Bos taurus Wee1-like protein kinase (WEE2) [F1MZD1]

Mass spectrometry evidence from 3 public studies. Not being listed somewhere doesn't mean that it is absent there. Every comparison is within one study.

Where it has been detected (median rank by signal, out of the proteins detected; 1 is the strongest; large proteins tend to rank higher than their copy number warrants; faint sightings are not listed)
- embryo: #370 of 1700 (1 study)
- oocytes: #300 of 840 (1 study)
- 8-12 cell embryo: #500 of 1600 (1 study)
- 4-6 cell embryo: #550 of 1600 (1 study)
- blastocyst: #760 of 2000 (1 study)